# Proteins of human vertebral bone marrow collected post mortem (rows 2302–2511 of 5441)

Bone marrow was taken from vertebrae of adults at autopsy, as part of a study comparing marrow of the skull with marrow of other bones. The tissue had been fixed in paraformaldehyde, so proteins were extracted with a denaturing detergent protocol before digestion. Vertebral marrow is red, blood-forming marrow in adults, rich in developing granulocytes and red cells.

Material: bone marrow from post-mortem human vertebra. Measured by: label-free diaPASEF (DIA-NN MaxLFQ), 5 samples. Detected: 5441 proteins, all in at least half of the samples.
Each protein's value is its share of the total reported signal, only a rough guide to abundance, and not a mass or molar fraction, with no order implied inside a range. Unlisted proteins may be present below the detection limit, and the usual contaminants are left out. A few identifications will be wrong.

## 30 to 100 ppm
A0A0G2JRQ6 (Ig-like domain-containing protein)
ABCE1
ABHD16A
ACIN1
ACTN3
ADNP
AGPAT5
ALDH7A1
ALOX5
ALPL
APOM
ARF6
ARSB
ASAP1
ASCC3
ATP1B3
ATP6V1F
ATP8A1
BNIP2
BOLA2
C4BPA
CAST
CAVIN1
CBR4
CCDC168
CCDC88B
CCND3
CD2BP2
CEP128
CEP192
CGGBP1
CHD4
CHMP4B
CMBL
CNPY3
COG6
COMMD5
COQ8A
CPSF1
CTDP1
CTNNB1
CWC25
CYGB
DAGLB
DCUN1D1
DDX20
DHRS4
DHX36
DNAJC10
DNAJC8
DPP3
DUS3L
DYNLRB1
EBP
ECI1
EDEM3
EDF1
EIF2B5
ELP2
EOGT
EPB41L2
EPS15
ERLEC1
ERLIN2
ETFDH
EXOC1
EXOSC1
EXOSC4
FBXO3
FDXR
FERMT2
FKBP3
FRYL
FYTTD1
GALK2
GBA1
GLA
GLG1
GNL2
GTPBP4
HECTD1
HGS
HPR
HTT
IAH1
IGKV4-1
IK
IMPA1
KRI1
LAMC1
LARP1
LDAH
LRRC40
LUC7L3
MBOAT7
MFGE8
MRPL11
MRPL16
MRPL21
MRPL41
MRPL45
MRPS5
MT-CO2
MTMR9
MTX1
MYCBP
MYH7B/MYH3/MYH1/…
NAAA
NACC1
NDUFA7
NDUFB1
NFKB1
NIBAN2
NME4
NPEPPS
NRBF2
NT5C3A
OGN
PABPN1
PALS2
PARP12
PCBD2
PCCB
PDLIM7
PFDN5
PITHD1
PITPNA
PKHD1
PLBD2
PLEKHO2
PLPBP
PNN
POLR2D
POLR2J/POLR2J2/POLR2J3
PPP4R1
PRCC
PRG4
PRIM1
PRKACB
PRKRA
PROS1
PRPF31
PSMB5
PSMF1
PUM1
RAB37
RAB3IL1
RACGAP1
RAD1
RALB
RASAL3
RBM12
RNASEH2B
RPL7L1
RRP1
SEC63
SEPTIN2
SEPTIN9
SGTA
SIN3A
SIPA1
SLC27A1
SLC27A2
SLC9A6
SMS
SORD
SPN
SPP2
SRA1
SSH3
ST6GALNAC4
STIM1
STX10
TAP2
TBCA
TBCC
TCP11L1
TERF2IP
TEX30
THAP11
TIA1
TIMM8B
TM9SF4
TMPO
TNXB
TOR1B
TRAK2
TRIM5
TRIM65
TTC27
TUBGCP2
TWF1
UAP1L1
UBAC1
UBE3C
UBE4A
UNC45A
USP9X
USP9Y/USP9X
UTP4
UXS1
VPS36
VPS39
WDR18
WDR26
WDR55
WIPI1
WNK1
XPNPEP1
ZNF106